== Sus scrofa ITIH2, Inter-alpha-trypsin inhibitor heavy chain H2 ==

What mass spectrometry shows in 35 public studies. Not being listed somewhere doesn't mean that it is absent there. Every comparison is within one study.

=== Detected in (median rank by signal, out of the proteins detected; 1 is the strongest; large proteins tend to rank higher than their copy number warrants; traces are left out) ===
  blood plasma: rank 20 of 1000 (1 study)
  cerebrospinal fluid: rank 76 of 740 (1 study)
  mandibular alveolar bone: rank 60 of 400 (1 study)
  blood serum: rank 58 of 320 (1 study)
  lung: rank 280 of 6100 (1 study)
  maxillary alveolar bone: rank 80 of 430 (1 study)
  granulosa cells: rank 330 of 4300 (1 study)
  breast: rank 250 of 2200 (1 study)
  right atrium: rank 440 of 5200 (1 study)
  lung upper lobe: rank 350 of 2900 (1 study)
  lung: rank 460 of 4600 (1 study)
  small intestine submucosa: rank 250 of 1300 (1 study)
  left ventricle: rank 570 of 5000 (1 study)
  vocal fold: rank 330 of 1600 (1 study)
  right ventricle: rank 600 of 5000 (1 study)
  left atrium: rank 630 of 5200 (1 study)
  lung lower lobe: rank 570 of 3200 (1 study)
  fermented sausage (Sus scrofa with Lactococcus lactis): rank 600 of 1900 (1 study)
  cecum: rank 970 of 3500 (1 study)
  heart left ventricle: rank 820 of 2400 (2 studies, 660 to 980)
  duodenum: rank 1000 of 3500 (1 study)
  adenohypophysis: rank 900 of 2600 (1 study)
  longissimus dorsi muscle: rank 1300 of 5100 (1 study)
  heart: rank 790 of 1700 (3 studies, 530 to 870)
  liver: rank 750 of 1500 (1 study)
  skeletal muscle: rank 920 of 2100 (3 studies, 690 to 1400)
  artery: rank 980 of 2100 (1 study)
  liver: rank 1400 of 3700 (2 studies, 710 to 2100)
  pancreas: rank 1900 of 6500 (2 studies, 1600 to 2200)
  distal colon: rank 1400 of 3200 (1 study)
  stomach pylorus: rank 1300 of 3000 (1 study)
  stomach fundus: rank 1400 of 2400 (1 study)
  ileum: rank 1700 of 3300 (1 study)
  endometrium: rank 2200 of 5100 (1 study)
  kidney: rank 2000 of 3300 (1 study)
  jejunum: rank 2100 of 3500 (1 study)
  pituitary gland: rank 2900 of 6400 (1 study)
  proximal colon: rank 2200 of 3500 (1 study)

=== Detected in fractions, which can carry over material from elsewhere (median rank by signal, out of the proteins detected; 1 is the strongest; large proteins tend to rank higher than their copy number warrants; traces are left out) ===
  blood serum, depleted of abundant proteins: rank 10 of 390 (1 study)
  blood plasma, depleted of abundant proteins: rank 36 of 620 (2 studies, 24 to 47)
  seminal plasma, extracellular vesicles: rank 61 of 1200 (1 study)
  breast, decellularized extracellular matrix: rank 110 of 1300 (1 study)
  heart, extracellular matrix: rank 93 of 530 (1 study)
  milk, extracellular vesicles: rank 68 of 280 (1 study)
  small intestine, decellularized extracellular matrix: rank 210 of 730 (1 study)

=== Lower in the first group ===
  GHR knockout vs wild type — adenohypophysis of 6-month-old pigs — 1.8-fold (n=4)
  abdominal sepsis with early APRV vs sham laparotomy — blood plasma of female Yorkshire pigs depleted of abundant proteins, 36 h into the experiment — 1.9-fold (n=4)